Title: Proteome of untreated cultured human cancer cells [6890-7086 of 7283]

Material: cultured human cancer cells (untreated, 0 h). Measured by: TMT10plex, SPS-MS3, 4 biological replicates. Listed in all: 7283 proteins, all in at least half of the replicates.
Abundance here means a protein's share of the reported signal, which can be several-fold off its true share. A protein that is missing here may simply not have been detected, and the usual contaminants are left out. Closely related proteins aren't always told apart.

Symbol	Amount (ppm)	Detected in
FAM133B	1	4/4
PRRT3	1	4/4
EPG5	1	4/4
SLC11A2	1	4/4
UPF3A	1	4/4
LYZ	1	4/4
RNF41	1	4/4
RIMS2	1	4/4
GNG8	1	4/4
STRADA	1	4/4
SLC12A9	1	4/4
UQCC1	1	3/4
R3HDM2	1	4/4
HOXB5/HOXA5	1	3/4
NARF	1	4/4
DNMT3B	1	4/4
TWIST1	1	4/4
BCL2L1	1	4/4
SENP7	1	4/4
JAG2	0.99	4/4
PACS2	0.99	4/4
GLI4	0.99	3/4
MAIP1	0.99	4/4
ZNF696	0.98	4/4
RBM48	0.98	4/4
AIRIM	0.98	4/4
KIF5A	0.97	4/4
TUBGCP5	0.97	4/4
CISD3	0.96	4/4
STIM2	0.96	4/4
ADSS1	0.95	4/4
FAM171A1	0.95	4/4
HPS3	0.95	4/4
RIT1	0.95	4/4
DUSP6	0.94	4/4
CUEDC1	0.94	4/4
GHITM	0.94	4/4
GPATCH3	0.94	4/4
ZFTRAF1	0.94	4/4
ANKRD13A	0.94	4/4
CMC4	0.93	4/4
ICE1	0.93	4/4
PPDPF	0.93	4/4
TMEM41B	0.92	4/4
MARCHF7	0.92	4/4
NID2	0.92	4/4
ATP13A3	0.92	3/4
TOB2	0.91	4/4
MEF2A	0.91	4/4
SREBF1	0.91	4/4
AMMECR1	0.91	4/4
OCLN	0.9	3/4
RALGAPA1	0.9	4/4
FBXO42	0.89	4/4
TOR2A	0.89	4/4
PRKX/PRKY	0.89	4/4
RYR1	0.89	4/4
CRPPA	0.88	3/4
SFXN5	0.88	3/4
SUCO	0.88	4/4
TRMT44	0.88	4/4
ITPRIPL2	0.88	4/4
PDSS1	0.87	4/4
TRAF7	0.87	4/4
TXNDC15	0.87	4/4
MED24	0.86	4/4
TYW5	0.86	4/4
CD63	0.86	4/4
CDC42EP2	0.86	4/4
KDM4D	0.85	4/4
PTPN18	0.85	4/4
ASF1B	0.85	3/4
ZBTB9	0.85	4/4
RADIL	0.85	4/4
MCPH1	0.84	3/4
PLCL2	0.84	3/4
DOCK5	0.84	4/4
USP38	0.84	4/4
C2CD2	0.83	4/4
CPA4	0.83	4/4
ZBTB44	0.83	4/4
CUTC	0.83	4/4
IFT70A	0.83	4/4
PLEKHG3	0.83	4/4
CARMIL2	0.82	4/4
NDUFAF5	0.82	3/4
TP53I11	0.82	4/4
SIPA1L3	0.81	4/4
CENPK	0.81	4/4
PLCD1	0.81	4/4
TNRC18	0.81	4/4
SLC7A1	0.81	4/4
ATP6V1G2	0.8	4/4
ITGB1BP1	0.8	4/4
PIGX	0.8	4/4
PLEKHO2	0.79	4/4
TRAK2	0.79	4/4
PARP10	0.78	4/4
LRRC14	0.78	4/4
SLC38A1	0.78	4/4
TAF9B	0.77	4/4
DIO3	0.77	3/4
GPAM	0.76	4/4
C2CD4C	0.76	4/4
LGR4	0.76	4/4
SARDH	0.76	2/4
NCOA7	0.76	4/4
CLN8	0.75	4/4
HACD1	0.75	4/4
ATRN	0.74	4/4
OLFM3	0.74	3/4
SLC25A28	0.74	4/4
TMEM115	0.73	4/4
PTPRF	0.73	4/4
PPM1D	0.73	4/4
MLLT6	0.72	4/4
CBFA2T2	0.72	4/4
SMPD1	0.71	4/4
AFG1L	0.71	3/4
DPY19L1	0.71	4/4
PCTP	0.71	4/4
C1QTNF3	0.71	4/4
PRKD3	0.71	4/4
VPS13B	0.7	4/4
ZNF160	0.7	4/4
SALL2	0.7	3/4
ITPR2	0.7	4/4
USP6NL	0.7	4/4
CCR1	0.7	4/4
TRMU	0.7	4/4
CTBS	0.69	4/4
ARL6IP5	0.69	3/4
TBC1D14	0.69	4/4
ANKIB1	0.69	4/4
NARS2	0.69	4/4
SENP2	0.68	4/4
TPBG	0.67	2/4
PARVA	0.67	4/4
MTM1	0.66	4/4
BTD	0.66	4/4
SLC26A2	0.66	4/4
AMIGO1	0.65	4/4
R3HDM4	0.65	4/4
BDH2	0.65	2/4
IL6ST	0.65	4/4
CUBN	0.65	4/4
RAD51C	0.64	4/4
FAM234A	0.64	4/4
MPV17	0.64	4/4
ABRAXAS1	0.64	4/4
NABP2	0.63	4/4
PHLPP1	0.63	3/4
FHIP2B	0.63	4/4
BLOC1S6	0.62	4/4
TROAP	0.62	4/4
TMEM59	0.62	4/4
KIAA1217	0.62	3/4
BLZF1	0.62	4/4
INO80C	0.61	4/4
IDUA	0.61	4/4
SMAD3	0.61	3/4
RALGAPA2	0.6	4/4
STYX	0.6	3/4
WDR25	0.6	4/4
SYDE2	0.59	4/4
SLC30A9	0.59	3/4
DNM3	0.58	4/4
KLHL42	0.58	4/4
TIMM21	0.58	4/4
CITED2	0.57	4/4
DENND5A	0.57	4/4
CEP164	0.57	4/4
PSEN2	0.57	4/4
CDC37L1	0.57	3/4
RTTN	0.57	4/4
ZFAND3	0.57	4/4
ABHD5	0.57	4/4
GEMIN7	0.57	4/4
LIN37	0.57	4/4
LCP1	0.56	3/4
ADGRL1	0.56	4/4
FIS1	0.56	4/4
SAMD4A	0.56	3/4
MUL1	0.56	4/4
ABTB2	0.55	4/4
EFCAB14	0.55	3/4
SEMA4C	0.55	3/4
TAF2	0.54	3/4
POLR3G	0.54	3/4
DOP1B	0.54	4/4
TSKU	0.54	4/4
HAPSTR1	0.54	4/4
STK11	0.53	4/4
MUS81	0.53	4/4
GDF15	0.53	4/4
NAT1	0.53	4/4
ANTXR1	0.52	4/4